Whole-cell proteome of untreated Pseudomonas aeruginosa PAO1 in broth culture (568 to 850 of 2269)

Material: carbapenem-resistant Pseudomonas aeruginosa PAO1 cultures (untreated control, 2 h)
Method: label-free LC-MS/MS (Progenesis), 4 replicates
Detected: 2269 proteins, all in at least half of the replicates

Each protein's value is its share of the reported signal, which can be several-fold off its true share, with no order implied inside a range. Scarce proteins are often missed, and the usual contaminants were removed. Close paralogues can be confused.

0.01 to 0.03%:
Gene or accession,Protein
ackA,Acetate kinase
acnA,Aconitate hydratase A
aguA,Agmatine deiminase
algB,Alginate biosynthesis transcriptional regulatory protein AlgB
algU,RNA polymerase sigma-H factor
anr,Transcriptional activator protein anr
aotP,Arginine/ornithine transport ATP-binding protein AotP
aroC,Chorismate synthase
aruG,Arginine N-succinyltransferase subunit beta
bamE,Outer membrane protein assembly factor BamE
bkdA2,2-oxoisovalerate dehydrogenase subunit beta
carB,Carbamoyl phosphate synthase large chain
cheB1,Protein-glutamate methylesterase/protein-glutamine glutaminase 1
clpP1,ATP-dependent Clp protease proteolytic subunit 1
ctpM,Methyl-accepting chemotaxis protein CtpM
cysD,Sulfate adenylyltransferase subunit 2
cysM,Cysteine synthase B
dctP,C4-dicarboxylate-binding periplasmic protein DctP
der,GTPase Der
dnaA,Chromosomal replication initiator protein DnaA
fabI,Enoyl-[acyl-carrier-protein] reductase [NADH] FabI
fdxA,Ferredoxin 1
fleR,Response regulator protein FleR
fliN,Flagellar motor switch protein FliN
folD,Bifunctional protein FolD
folE2,GTP cyclohydrolase 1 2
glmS,Glutamine--fructose-6-phosphate aminotransferase [isomerizing]
gor,Glutathione reductase
gshB,Glutathione synthetase
gyrA,DNA gyrase subunit A
hcpA,Major exported protein
hemF,Oxygen-dependent coproporphyrinogen-III oxidase
hisC1,Histidinol-phosphate aminotransferase 1
hisC2,Histidinol-phosphate aminotransferase 2
hslV,ATP-dependent protease subunit HslV
leuB,3-isopropylmalate dehydrogenase
leuS,Leucine--tRNA ligase
mcpN,Methyl-accepting chemotaxis protein McpN
mtnD,Acireductone dioxygenase
murE,"UDP-N-acetylmuramoyl-L-alanyl-D-glutamate--2,6-diaminopimelate ligase"
nadC,Nicotinate-nucleotide pyrophosphorylase [carboxylating]
nqrC,Na(+)-translocating NADH-quinone reductase subunit C
nuoI,NADH-quinone oxidoreductase subunit I
nusB,Transcription antitermination protein NusB
obg,GTPase Obg
PA0055,hypothetical protein
PA0114,
PA0128,conserved hypothetical protein
PA0277,conserved hypothetical protein
PA0309,hypothetical protein
PA0355,protease PfpI
PA0430,"5,10-methylenetetrahydrofolate reductase"
PA0446,conserved hypothetical protein
PA0468,hypothetical protein
PA0527,transcriptional regulator Dnr
PA0607,ribulose-phosphate 3-epimerase
PA0744,probable enoyl-CoA hydratase/isomerase
PA0758,hypothetical protein
PA0759,conserved hypothetical protein
PA0936,lipopolysaccharide biosynthetic protein LpxO2
PA0937,conserved hypothetical protein
PA0938,
PA1080,flagellar hook protein FlgE
PA1171,probable transglycolase
PA1287,probable glutathione peroxidase
PA1293,hypothetical protein
PA1520,probable transcriptional regulator
PA1550,hypothetical protein
PA1597,hypothetical protein
PA1677,conserved hypothetical protein
PA1775,"conserved cytoplasmic membrane protein, CmpX protein"
PA1791,hypothetical protein
PA1999,"dehydrocarnitine CoA transferase, DchA"
PA2003,3-hydroxybutyrate dehydrogenase
PA2013,putative 3-methylglutaconyl-CoA hydratase
PA2019,Resistance-Nodulation-Cell Division (RND) multidrug efflux membrane fusion protein MexX precursor
PA2366,
PA2464,hypothetical protein
PA2491,
PA2528,
PA2552,probable acyl-CoA dehydrogenase
PA2582,hypothetical protein
PA2659,hypothetical protein
PA2765,hypothetical protein
PA2798,probable two-component response regulator
PA2800,
PA2823,conserved hypothetical protein
PA2840,probable ATP-dependent RNA helicase
PA2867,probable chemotaxis transducer
PA2900,probable outer membrane protein precursor
PA3021,hypothetical protein
PA3126,heat-shock protein IbpA
PA3187,probable ATP-binding component of ABC transporter
PA3213,hypothetical protein
PA3250,hypothetical protein
PA3257,
PA3295,probable HIT family protein
PA3435,Uncharacterized protein PA3435
PA3567,probable oxidoreductase
PA3604,response regulator ErdR
PA3611,hypothetical protein
PA3648,outer membrane protein Opr86
PA3657,methionine aminopeptidase
PA3678,
PA3712,hypothetical protein
PA3723,probable FMN oxidoreductase
PA3746,signal recognition particle protein Ffh
PA3785,conserved hypothetical protein
PA3795,probable oxidoreductase
PA3816,O-acetylserine synthase
PA3848,hypothetical protein
PA4015,conserved hypothetical protein
PA4132,conserved hypothetical protein
PA4180,probable acetolactate synthase large subunit
PA4308,conserved hypothetical protein
PA4322,conserved hypothetical protein
PA4360,hypothetical protein
PA4416,"UDP-N-acetylmuramoylalanyl-D-glutamyl-2, 6-diaminopimelate--D-alanyl-D-alanyl ligase"
PA4434,probable oxidoreductase
PA4465,Nucleotide-binding protein PA4465
PA4472,PmbA protein
PA4572,peptidyl-prolyl cis-trans isomerase FklB
PA4611,hypothetical protein
PA4642,hypothetical protein
PA4667,TPR repeat-containing protein PA4667
PA4726,two-component response regulator CbrB
PA4751,cell division protein FtsH
PA4876,osmotically inducible lipoprotein OsmE
PA4931,replicative DNA helicase
PA4960,probable phosphoserine phosphatase
PA5037,hypothetical protein
PA5162,dTDP-4-dehydrorhamnose reductase
PA5163,glucose-1-phosphate thymidylyltransferase
PA5201,conserved hypothetical protein
PA5224,aminopeptidase P
PA5279,conserved hypothetical protein
PA5330,hypothetical protein
PA5335,conserved hypothetical protein
PA5344,
PA5441,hypothetical protein
PA5496,"class II (cobalamin-dependent) ribonucleotide-diphosphate reductase subunit, NrdJb"
PA5521,probable short-chain dehydrogenase
PA5546,conserved hypothetical protein
panC,Pantothenate synthetase
pilF,Type IV pilus assembly protein PilF
pilM,Type IV pilus inner membrane component PilM
ppx,Exopolyphosphatase
ptsN,Nitrogen regulatory protein
purL,Phosphoribosylformylglycinamidine synthase
pyrD,Dihydroorotate dehydrogenase (quinone)
pyrF,Orotidine 5'-phosphate decarboxylase
pyrH,Uridylate kinase
ribB,"3,4-dihydroxy-2-butanone 4-phosphate synthase"
rph,Ribonuclease PH
rpmB,Large ribosomal subunit protein bL28
rpmD,Large ribosomal subunit protein uL30
rpmE,Large ribosomal subunit protein bL31
rpsR,Small ribosomal subunit protein bS18
secD,Protein translocase subunit SecD
secG,Protein-export membrane protein SecG
secY,Protein translocase subunit SecY
selD,"Selenide, water dikinase"
speE1,Polyamine aminopropyltransferase 1
speE2,Polyamine aminopropyltransferase 2
sseA,Probable 3-mercaptopyruvate sulfurtransferase
ubiG,Ubiquinone biosynthesis O-methyltransferase
vfr,cAMP-activated global transcriptional regulator Vfr
xcpT,Type II secretion system core protein G
xpt,Xanthine phosphoribosyltransferase
yidC,Membrane protein insertase YidC

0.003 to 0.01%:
Id,Protein name
acsA1,Acetyl-coenzyme A synthetase 1
ahpF,Alkyl hydroperoxide reductase subunit F
algQ,Transcriptional regulatory protein AlgQ
alkT,Rubredoxin-NAD(+) reductase
ambE,AMB antimetabolite synthetase AmbE
aroQ1,3-dehydroquinate dehydratase 1
astA,Arginine N-succinyltransferase subunit alpha
astE,Succinylglutamate desuccinylase
betB,NAD/NADP-dependent betaine aldehyde dehydrogenase
bfrB,Bacterioferritin BfrB
cbpD,Chitin-binding protein CbpD
cheR1,Chemotaxis protein methyltransferase 1
cmk,Cytidylate kinase
cobO,Corrinoid adenosyltransferase
def,Peptide deformylase
era,GTPase Era
estA,Esterase EstA
fdx,2Fe-2S ferredoxin
gatC,Glutamyl-tRNA(Gln) amidotransferase subunit C
gloB,Hydroxyacylglutathione hydrolase
gpsA,Glycerol-3-phosphate dehydrogenase [NAD(P)+]
gshA,Glutamate--cysteine ligase
hisF1,Imidazole glycerol phosphate synthase subunit hisF1
hldD,ADP-L-glycero-D-manno-heptose-6-epimerase
htpX,Protease HtpX
kdsD,Arabinose 5-phosphate isomerase KdsD
liuE,3-hydroxy-3-isohexenylglutaryl-CoA/hydroxy-methylglutaryl-CoA lyase
mtnC,Enolase-phosphatase E1
nfuA,Fe/S biogenesis protein NfuA
PA0018,methionyl-tRNA formyltransferase
PA0020,T4P secretin-associated protein TsaP
PA0045,hypothetical protein
PA0156,"Resistance-Nodulation-Cell Division (RND) triclosan efflux membrane fusion protein, TriA"
PA0157,"Resistance-Nodulation-Cell Division (RND) triclosan efflux membrane fusion protein, TriB"
PA0296,Glutamylpolyamine synthetase
PA0335,Histidinol-phosphatase
PA0660,hypothetical protein
PA0779,
PA0863,probable oxidoreductase
PA0902,hypothetical protein
PA0950,probable arsenate reductase
PA1005,conserved hypothetical protein
PA1123,hypothetical protein
PA1127,probable oxidoreductase
PA1341,
PA1458,probable two-component sensor
PA1551,probable ferredoxin
PA1746,hypothetical protein
PA1766,hypothetical protein
PA1768,hypothetical protein
PA1821,probable enoyl-CoA hydratase/isomerase
PA1828,probable short-chain dehydrogenase
PA1830,hypothetical protein
PA1969,hypothetical protein
PA2111,hypothetical protein
PA2113,pyroglutamate porin OpdO
PA2525,
PA2529,hypothetical protein
PA2545,exodeoxyribonuclease III
PA2620,ATP-binding protease component ClpA
PA2805,hypothetical protein
PA2828,probable aminotransferase
PA3003,hypothetical protein
PA3173,probable short-chain dehydrogenase
PA3255,hypothetical protein
PA3356,Glutamylpolyamine synthetase
PA3455,Polyphosphate:AMP phosphotransferase
PA3466,probable ATP-dependent RNA helicase
PA3496,hypothetical protein
PA3533,
PA3613,hypothetical protein
PA3674,hypothetical protein
PA3796,hypothetical protein
PA3798,probable aminotransferase
PA3804,hypothetical protein
PA3819,conserved hypothetical protein
PA3919,conserved hypothetical protein
PA3970,AMP nucleosidase
PA3981,conserved hypothetical protein
PA3992,hypothetical protein
PA4017,conserved hypothetical protein
PA4068,probable epimerase
PA4129,hypothetical protein
PA4328,hypothetical protein
PA4388,hypothetical protein
PA4456,probable ATP-binding component of ABC transporter
PA4461,Lipopolysaccharide export system ATP-binding protein LptB
PA4676,probable carbonic anhydrase
PA4695,acetolactate synthase isozyme III small subunit
PA4696,acetolactate synthase large subunit
PA4699,hypothetical protein
PA4786,probable short-chain dehydrogenase
PA4947,N-acetylmuramoyl-L-alanine amidase
PA4961,hypothetical protein
PA4991,Probable FAD-dependent oxidoreductase PA4991
PA5080,prolyl aminopeptidase
PA5117,regulatory protein TypA
PA5146,hypothetical protein
PA5148,Probable Fe(2+)-trafficking protein
PA5234,probable oxidoreductase
PA5440,probable peptidase
pchA,Salicylate biosynthesis isochorismate synthase
pctC,Methyl-accepting chemotaxis protein PctC
pheT,Phenylalanine--tRNA ligase beta subunit
phoU,Phosphate-specific transport system accessory protein PhoU homolog
pilJ,Protein PilJ
pstS,Phosphate-binding protein PstS
purK,N5-carboxyaminoimidazole ribonucleotide synthase
pyrR,Bifunctional protein PyrR
secA,Protein translocase subunit SecA
tesA,Esterase TesA
valS,Valine--tRNA ligase
xcpQ,Secretin XcpQ